# CAPZA2 – F-actin-capping protein subunit alpha-2 in Equus caballus

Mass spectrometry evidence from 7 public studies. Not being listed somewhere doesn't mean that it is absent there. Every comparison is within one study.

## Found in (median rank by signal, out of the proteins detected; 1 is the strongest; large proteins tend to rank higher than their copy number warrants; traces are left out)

synovial fluid: no. 170 of 670 (1 study)
endometrium: no. 300 of 2000 (1 study)
articular cartilage: no. 390 of 3000 (1 study)
superficial digital flexor tendon: no. 650 of 4600 (1 study)
common digital extensor tendon: no. 600 of 3800 (1 study)
myofibroblasts: no. 580 of 3200 (1 study)
deep digital flexor tendon: no. 690 of 3900 (1 study)
left ventricle: no. 1500 of 4500 (1 study)
right ventricle: no. 1700 of 4600 (1 study)
left atrium: no. 1700 of 4500 (1 study)
right atrium: no. 1800 of 3900 (2 studies, 1600 to 2100)